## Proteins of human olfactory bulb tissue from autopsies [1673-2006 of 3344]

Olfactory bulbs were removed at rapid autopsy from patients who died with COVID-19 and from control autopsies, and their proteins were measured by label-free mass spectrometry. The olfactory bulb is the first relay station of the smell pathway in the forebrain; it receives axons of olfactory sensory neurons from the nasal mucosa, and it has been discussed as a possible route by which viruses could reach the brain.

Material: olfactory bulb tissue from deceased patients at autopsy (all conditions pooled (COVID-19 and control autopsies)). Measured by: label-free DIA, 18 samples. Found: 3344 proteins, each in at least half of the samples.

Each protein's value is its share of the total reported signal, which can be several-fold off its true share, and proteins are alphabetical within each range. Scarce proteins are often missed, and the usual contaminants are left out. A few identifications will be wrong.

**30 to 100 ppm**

ABCB7
ABCD3
ABHD10
ABRAXAS2
ACADS
ACAN
ACOT1
ACOX1
ACSL1
ACSL3
ACTN2
ADSS2
AKR1C2
ALPL
AMER2
ANO10
ANP32B
ANXA3
APOB
ARHGEF7
ASPH
ASRGL1
ATCAY
ATOX1
ATP2B3
BCAM
BCAT1
BCLAF1
BPGM
CD163
CD99
CDC42BPA/CDC42BPB
CDC42BPB
CHCHD3
CHGB
CHMP1B
CLPB
CLPTM1
CMPK1
CMPK2
COPB1
COPG1
COPS5
COX7A2L
CPNE1
CPNE2
CPT2
CRIP2
CRK
CSK
CTNNA1
CTNND1
CTSH
CUL1
CUL2
CYBB
DBNL
DCTN5
DDOST
DDRGK1
DDX17
DHRS4
DIRAS2
DMXL2
DPM1
DPP10
DST
DYNC1I1
ECI1
EEA1
EFTUD2
EIF2B1
EIF3I
EIF4E
EIF4H
EIF5B
EMC2
ENTPD1
ESYT1
ETHE1
FAF2
FAM162A
FKBP8
FSD1
FYN
GAD2
GALK1
GALM
GAPVD1
GC
GLTP
GMPPA
GNB5
GNG5
GNPDA2
GRIA2
GRM1
GSDME
GSK3B
GTF2I
HGS
HINT2
HMGCS1
HNRNPH2
HNRNPH3
HPCAL1/HPCA
IFIT5
IGHA2
IGSF21
IMPDH2
INPP4A
IQSEC1
IST1
ITGA2
ITIH4
KHDRBS1
KIAA0513
KIF1A
KIF5C
KLC1
KPNA6
KTN1
LAMTOR1
LCMT1
LGALS3
LGI1
LPP
LRRC4B
LRRC8A
LUC7L/LUC7L2
MADD
MAPK8IP3
MAT2B
MCTS1
MMUT
MTOR
NANS
NCEH1
NDUFS6
NEO1
NFS1
NIT2
NOP56
NT5C2
OLFML1
OPALIN
OSBP
OSGEP
OXSR1
PACSIN2
PAK1
PCSK1N
PDAP1
PDE1B
PDHX
PDIA6
PDLIM5
PGAM5
PHKB
PI4KA
PIP5K1C
PITPNB
PITPNC1
PNPO
PPM1B
PPME1
PRKCB
PRPSAP1
PRUNE2
PSMB7
PSMC3
PSMD5
PSMF1
PSPH
PTER
PTGFRN
PTMA
PTPRF
PUF60
PURB
PYGL
RAB39B
RAB3GAP2
RALB
RANGAP1
RBBP4/RBBP7
RBKS
RECQL
ROCK2
RPH3A
RPL37A
RPS19
RRM2B
SAR1B
SCD
SCN2B
SEC23A
SEC61A1
SEC62
SKIC8
SLC25A13
SLC25A25
SLC30A1
SLC30A9
SLC9A6
SMAP1
SNX1
SNX12
SNX5
SORBS1
SORCS2
SORL1
SORT1
SPCS2
SPCS3
SPON1
SPRYD4
SRP14
SRP68
SRP9
SRPK2
SRR
SRSF4
SSR4
STEAP3
STT3A
SULT1A1
SYNGR2
TFRC
TIMM44
TMEM106B
TMEM11
TMEM33
TMEM35A
TMLHE
TMX3
TNPO2
TNS3
TOMM20
TPRG1L
TXNDC17
UBA5
UBE2K
UBLCP1
UBR4
UPF1
USP7
USP9Y/USP9X
VAC14
VPS13C
VTA1
VWA5A
WDR13
WDR37
WNK1
YBX1

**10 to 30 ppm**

ABCB1
APLNR
APP
ARFGAP1
CBR3
CENPV
CLINT1
CNN3
CNTNAP2
CRKL
CRYZL1
CUL4B
CYB5B
DLG1
DMTN
DNAJA3
DYNC1LI1
ELAVL2/ELAVL3
EXOC5
FECH
FLNB
FMOD
GLG1
GNAL/GNAS
GPT
GRSF1
GYG2
HDLBP
IGLON5
ITGB8
ITPR2
KIF3A
LGALS9
MCU
MT2A/MT1E/MT1G/…
NCLN
NDUFA8
NDUFB1
NECAB2
NRXN3
OCRL
ORM2
PALLD
PPIL1
PPM1F
PPM1H
PPP1CA
PPP1R14A
PRCP
PRPH
PSEN1
PSMD7
RAB22A
RAB9A
RABGGTA
RBM8A
RCC2
RFTN2
RIGI
SCAMP3
SEL1L
SH3BGRL2
SIRT5
SLC2A5
STARD10
STAT5B
SUCLG2
TIMM22
TOP1
TPP2
TRAPPC4
TSNAX
UBE2O
UBE4A
UBXN6
UGGT1
VAMP5
WBP2